Mus musculus Phospholipase D1 (Pld1)

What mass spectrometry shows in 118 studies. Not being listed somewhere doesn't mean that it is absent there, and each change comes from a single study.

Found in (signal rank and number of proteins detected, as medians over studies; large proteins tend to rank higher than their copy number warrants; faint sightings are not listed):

late 2-cell embryo: rank 570 of 5200 (2 studies, 550 to 590)
late 1-cell embryo: rank 710 of 5200 (2 studies, 620 to 800)
colon epithelium (Mus musculus with Citrobacter rodentium): rank 810 of 6300 (1 study)
bone marrow-derived dendritic cells: rank 560 of 2600 (1 study)
bone marrow-derived dendritic cells (Mus musculus with Murine coronavirus): rank 580 of 2600 (1 study)
MII oocytes: rank 950 of 5200 (3 studies, 800 to 1300)
small intestine epithelium: rank 920 of 4900 (1 study)
8-cell embryo: rank 670 of 2400 (3 studies, 650 to 760)
4-cell embryo: rank 620 of 2000 (3 studies, 580 to 690)
bone marrow monocytes: rank 950 of 4100 (1 study)
2-cell embryo: rank 650 of 1800 (2 studies, 610 to 700)
colon epithelial cells: rank 1200 of 5800 (4 studies, 850 to 2100)
monocytic MDSCs: rank 770 of 1900 (1 study)
oocytes and preimplantation embryos: rank 930 of 2600 (1 study)
morula: rank 930 of 2400 (4 studies, 790 to 1900)
glomeruli: rank 1900 of 9700 (1 study)
1-cell embryo: rank 920 of 2000 (2 studies, 830 to 1000)
ileum: rank 1800 of 6100 (1 study)
saliva: rank 1100 of 2200 (1 study)
kidney glomerulus: rank 2300 of 8800 (1 study)
Paneth cells (Mus musculus with Salmonella enterica): rank 1700 of 4600 (1 study)
forebrain: rank 2200 of 7600 (1 study)
Paneth cells: rank 1900 of 4600 (1 study)
podocytes: rank 2100 of 5500 (2 studies, 1300 to 2900)
intestinal epithelial cells: rank 2400 of 7300 (1 study)
proximal colon: rank 2200 of 5900 (1 study)
bone marrow neutrophils: rank 1800 of 4200 (1 study)
peritoneal mast cells: rank 2000 of 4700 (1 study)
intestinal organoids: rank 2200 of 5300 (2 studies, 2100 to 2300)
jejunum: rank 2700 of 7600 (2 studies, 2700 to 2800)
small intestine: rank 2500 of 6000 (2 studies, 2200 to 2900)
spinal cord macrophages: rank 3000 of 8400 (1 study)
distal colon: rank 2500 of 6000 (1 study)
colon: rank 3000 of 8200 (4 studies, 480 to 3900)
full-grown oocytes: rank 2200 of 3800 (2 studies, 2100 to 2200)
intestinal crypts: rank 2200 of 3800 (2 studies, 1800 to 2600)
bone marrow-derived macrophages: rank 2900 of 6300 (4 studies, 800 to 3500)
spinal cord neural stem cells: rank 2600 of 5400 (1 study)
oocytes: rank 2200 of 3600 (3 studies, 530 to 4000)
lung neutrophils: rank 2500 of 4200 (1 study)
blood myeloid cells: rank 3000 of 6000 (1 study)
lineage-negative bone marrow cells: rank 2400 of 4000 (1 study)
microglia: rank 3200 of 6700 (6 studies, 1200 to 4700)
synovial fluid cells: rank 2200 of 3100 (1 study)
alveolar macrophages: rank 2500 of 4000 (1 study)
Hepa 1-6 cells: rank 3500 of 7800 (1 study)
intestine: rank 3200 of 6200 (2 studies, 2500 to 3800)
thalamus: rank 3800 of 8800 (1 study)
peritoneal macrophages: rank 3400 of 6800 (1 study)
peritoneal exudate cells: rank 2900 of 4700 (1 study)
embryonic fibroblasts: rank 3400 of 6700 (3 studies, 3000 to 3900)
glomerulus: rank 3300 of 6200 (4 studies, 1600 to 3900)
large intestine: rank 3600 of 7300 (1 study)
thymus: rank 3800 of 8000 (1 study)
liver sinusoidal endothelial cells: rank 3500 of 6500 (1 study)
kidney: rank 3900 of 8200 (2 studies, 3500 to 4300)
brain: rank 3800 of 7600 (7 studies, 3200 to 5200)
spinal cord stem cell cultures: rank 3200 of 4900 (1 study)
hypothalamus: rank 3700 of 6300 (1 study)
B16-F10 cells: rank 4100 of 7400 (1 study)
MIN6 cells: rank 4400 of 8300 (1 study)
hippocampus: rank 3800 of 6000 (1 study)
liver: rank 3600 of 5600 (5 studies, 2900 to 4900)
mast cells: rank 4000 of 6600 (1 study)
cerebral cortex: rank 4500 of 8600 (1 study)
lung tumor: rank 3700 of 5500 (1 study)
thoracic aorta: rank 4500 of 7900 (1 study)
striatum: rank 4600 of 8300 (2 studies, 4000 to 5200)
cultured microglia: rank 4200 of 7000 (1 study)
lung: rank 4100 of 6500 (10 studies, middle half 3000 to 4400)
preosteoclasts: rank 3900 of 5600 (1 study)
fibroblasts: rank 4700 of 7900 (1 study)
dorsal root ganglion: rank 5000 of 8800 (2 studies, 4200 to 5900)
sciatic nerve: rank 4500 of 7000 (3 studies, 2600 to 4700)
ML-1 cells: rank 4600 of 7100 (1 study)
MH22a cells: rank 4400 of 6300 (1 study)
lung fibroblasts: rank 4700 of 7100 (1 study)

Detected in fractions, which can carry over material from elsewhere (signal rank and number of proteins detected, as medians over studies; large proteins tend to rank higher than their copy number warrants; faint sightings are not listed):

intestine, integral membranes: rank 130 of 1900 (1 study)
brain endothelial cells, extracellular vesicles: rank 920 of 4900 (1 study)
intestinal organoids, mitochondria: rank 680 of 2700 (1 study)
spinal cord, insoluble fraction: rank 980 of 3800 (1 study)

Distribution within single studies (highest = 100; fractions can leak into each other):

podocytes 100, glomerular endothelial cells 18, mesangial cells 16
late 2-cell embryo 100, 4-cell embryo 94, 8-cell embryo 86, late 1-cell embryo 81, down to blastocyst 36
sciatic nerve 100, dorsal spinal cord 66, dorsal root ganglion 48, paw skin 18
fractions of 4T1 cells: blebbisomes 100, large extracellular vesicles 67, motile vesicles 62, small extracellular vesicles 60, down to 2800 g pellet 44

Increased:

membrane fraction of bone marrow cells from INR leukemic mice co-cultured with bone marrow endothelial cells | Compound 27 Elovl1 inhibitor (7 days) vs vehicle | 1.6x (n=3)
brain of C57BL/6J mice | 4 weeks vs 1 week of age | 2.1x (n=9)
corpus callosum of mice | lysolecithin lesion at 7 dpi vs no injection | 5.2x (n=4)
corpus callosum of mice | lysolecithin lesion at 14 dpi vs no injection | 4.4x (n=5)
cultured early preimplantation embryos of mice | untreated culture for 12 h vs 0 h | 1.8x (n=2)
medium conditioned for 24 h by gonadal white adipose tissue adipocytes from high-fat-diet-fed mice | medium from Atg7 knockout adipocytes vs medium from wild type adipocytes, both on high-fat diet | 1.9x (n=4)
mini-gut organoids grown from mouse Lgr5+ intestinal stem cells in Matrigel | differentiated enterocyte-like state (Wnt inhibition with IWP-2) vs crypt-like state (Wnt stimulation with CHIR99021) | 1.8x (n=3)
mini-gut organoids grown in Matrigel from mouse Lgr5+ intestinal stem cells | differentiated (Wnt inhibition, IWP-2) vs crypt-like (Wnt stimulation, CHIR99021) | 1.8x (n=3)
livers of adult female mice after 24 h fasting | hepatocyte Tsc1 knockout with RagA GTP vs wild type | 1.3x (n=4)
mouse MH22a hepatoma cells | tirapazamine-resistant subline (kept in 5 µM tirapazamine) vs parental line | 1.3x (n=3)
pancreas of mice | cerulein-induced acute pancreatitis vs sham | 1.5x (n=6)
back skin of adult mice | imiquimod with vehicle gel vs vehicle gel only | 1.6x (n=6)

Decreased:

cultured early preimplantation embryos of mice | cycloheximide (12 h) vs untreated (12 h) | 2.2x (n=2)
oocyte-like cells (mini-oocytes) induced in culture from mouse embryonic stem cells vs fully grown oocytes collected from ovaries of mice | 4F mini-oocytes (day 21) vs in vivo fully grown oocytes | 7.7x (n=3)
oocyte-like cells (mini-oocytes) induced in culture from mouse embryonic stem cells vs fully grown oocytes collected from ovaries of mice | 8F mini-oocytes (day 21) vs in vivo fully grown oocytes | 5.1x (n=3)

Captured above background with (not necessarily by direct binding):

anti-HA lysosome immunoprecipitates from mouse Neuro-2a neuroblastoma cells | TMEM192-3xHA anti-HA LysoIP vs untagged background, cells without human APOE | 3100x (n=3)

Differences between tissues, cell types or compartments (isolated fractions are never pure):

Mus musculus | cTECs vs mTECs | 1.4x lower (n=3)
Mus musculus | Lgr5-high cells vs Lgr5-low cells | 1.6x lower (n=12)
Mus musculus | liver vs brain | 1.4x lower (n=2)
Mus musculus | podocytes vs endothelial cells | 5.6x higher (n=5)